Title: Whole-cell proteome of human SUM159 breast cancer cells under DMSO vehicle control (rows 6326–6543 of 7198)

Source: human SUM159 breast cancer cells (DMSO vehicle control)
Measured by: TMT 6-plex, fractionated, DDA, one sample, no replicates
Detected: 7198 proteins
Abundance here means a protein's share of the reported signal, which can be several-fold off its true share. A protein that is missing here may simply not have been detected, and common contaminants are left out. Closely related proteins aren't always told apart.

rank	gene name	share (ppm)
6326	SIX4	7.9
6327	SLC38A10	7.9
6328	TPGS2	7.9
6329	ABTB2	7.8
6330	AXIN1	7.8
6331	HSF2	7.8
6332	JADE1	7.8
6333	HMGXB3	7.8
6334	CHPF	7.8
6335	SLC25A46	7.8
6336	SCAND1	7.8
6337	PPFIBP2	7.8
6338	HDAC3	7.7
6339	CEP68	7.7
6340	EREG	7.7
6341	VPS54	7.7
6342	GEN1	7.7
6343	NEIL2	7.7
6344	SIKE1	7.7
6345	VAMP3	7.7
6346	TADA3	7.7
6347	CARD10	7.7
6348	NARS	7.6
6349	CGGBP1	7.6
6350	BRD3	7.6
6351	TAPT1	7.6
6352	NXT1	7.6
6353	MPDU1	7.6
6354	CCSER2	7.6
6355	DNAJC12	7.6
6356	TMCC1	7.6
6357	INSR	7.6
6358	KLHL5	7.6
6359	MARK1	7.6
6360	COL1A2	7.5
6361	DTWD2	7.5
6362	TARS3	7.5
6363	SEPTIN6	7.5
6364	WRAP73	7.5
6365	TONSL	7.5
6366	EEF2KMT	7.5
6367	TFE3	7.5
6368	TCHP	7.4
6369	ENSEMBL:ENSBTAP00000006074	7.4
6370	B4GALNT1	7.4
6371	MRNIP	7.4
6372	SH2D5	7.4
6373	SWI5	7.4
6374	IRS2	7.4
6375	TRPS1	7.4
6376	LHPP	7.4
6377	SEMA7A	7.4
6378	MUL1	7.4
6379	ARB2A	7.4
6380	GALNT10	7.4
6381	SLC25A28	7.3
6382	MSANTD4	7.3
6383	SRGN	7.3
6384	FSTL3	7.3
6385	ENTPD7	7.3
6386	NPHP3	7.3
6387	CLIC6	7.3
6388	JAGN1	7.3
6389	RMI2	7.3
6390	RAB4A	7.3
6391	ZBTB20	7.3
6392	TRAF4	7.3
6393	SLC25A25	7.3
6394	LAGE3	7.2
6395	RNF216	7.2
6396	ADNP2	7.2
6397	THTPA	7.2
6398	ZNF460	7.2
6399	PPP2R2D	7.2
6400	CCDC186	7.2
6401	PRKD1	7.2
6402	EVL	7.2
6403	KSR1	7.2
6404	SLC35F2	7.2
6405	BNIP3	7.2
6406	ENSEMBL:ENSBTAP00000025008	7.1
6407	SEC11C	7.1
6408	CSNK1G3	7.1
6409	ARHGAP32	7.1
6410	FHIT	7.1
6411	EPHX2	7.1
6412	AGAP3	7.1
6413	CCNL2	7.1
6414	SH2B1	7.1
6415	AP3M2	7.1
6416	CSNK1G2	7
6417	HASPIN	7
6418	MAN2C1	7
6419	SERINC1	7
6420	MAML1	7
6421	SMYD3	7
6422	EPHB2	7
6423	AZI2	7
6424	RAB43	7
6425	MTRF1	7
6426	KLF9	7
6427	MICA	7
6428	LAMB2	7
6429	TPRG1L	7
6430	METTL17	7
6431	GPAA1	7
6432	WDR24	7
6433	RNF146	6.9
6434	PDK2	6.9
6435	CRELD1	6.9
6436	SHROOM3	6.9
6437	PTS	6.9
6438	SLC20A2	6.9
6439	IGFBP7	6.9
6440	WDR20	6.9
6441	TFEB	6.9
6442	ABHD5	6.9
6443	BIRC5	6.9
6444	AKT1S1	6.9
6445	RIC1	6.8
6446	E2F3	6.8
6447	MDM1	6.8
6448	CHST12	6.8
6449	AUH	6.8
6450	STIM2	6.8
6451	EMC10	6.8
6452	MED19	6.8
6453	FHIP1A	6.8
6454	SSH2	6.8
6455	ELK1	6.8
6456	LDAH	6.8
6457	MAP3K6	6.8
6458	MGAT5	6.8
6459	FRMD8	6.8
6460	EPB41L5	6.8
6461	GID4	6.7
6462	BAK1	6.7
6463	DCP2	6.7
6464	FBRSL1	6.7
6465	SNAPIN	6.7
6466	WDR53	6.7
6467	GBP4	6.7
6468	C7orf25	6.7
6469	TMEM41A	6.7
6470	MAGEA6	6.7
6471	POM121C	6.7
6472	EFEMP1	6.7
6473	REEP6	6.7
6474	GNPTG	6.7
6475	PLAT	6.7
6476	ZNF316	6.7
6477	FOXRED2	6.7
6478	TAF9B	6.7
6479	CAMKK1	6.6
6480	CHD5	6.6
6481	FOXO3	6.6
6482	CHKA	6.6
6483	FBXL17	6.6
6484	ZDHHC20	6.6
6485	POLR3H	6.6
6486	RPS6KA5	6.6
6487	ST6GALNAC4	6.6
6488	CSF1	6.6
6489	PLEKHA7	6.6
6490	RHOBTB3	6.6
6491	POLR3F	6.6
6492	ACD	6.6
6493	LZTS2	6.6
6494	ABCG2	6.5
6495	C1orf50	6.5
6496	KCTD17	6.5
6497	R3HDM2	6.5
6498	STARD3	6.5
6499	ACTR3B	6.5
6500	TROVE2	6.5
6501	ATPAF2	6.5
6502	PDF	6.5
6503	CYB5R4	6.5
6504	RNF170	6.5
6505	YAF2	6.5
6506	PDE8A	6.5
6507	CLMP	6.4
6508	HECTD4	6.4
6509	BLTP3A	6.4
6510	C14orf93	6.4
6511	MT1A	6.4
6512	ZNF407	6.4
6513	C6orf120	6.4
6514	GRK6	6.4
6515	PLEKHG4	6.4
6516	FBXO9	6.3
6517	ZNF277	6.3
6518	MT1E	6.3
6519	ACTB	6.3
6520	CSNK1E	6.3
6521	RBMS3	6.3
6522	UPF3A	6.3
6523	YIPF6	6.3
6524	TCF4	6.3
6525	ERF	6.3
6526	PHF12	6.3
6527	IMUP	6.3
6528	BCL7B	6.3
6529	ANKRD13C	6.3
6530	PLAUR	6.2
6531	PRR14	6.2
6532	PPOX	6.2
6533	HS2ST1	6.2
6534	TMCO4	6.2
6535	PLEKHN1	6.2
6536	ARHGAP23	6.2
6537	OSTM1	6.2
6538	ZNF503	6.2
6539	TYW1	6.2
6540	KDM4C	6.2
6541	FIGNL1	6.2
6542	ITGB3BP	6.2
6543	ACTN3	6.2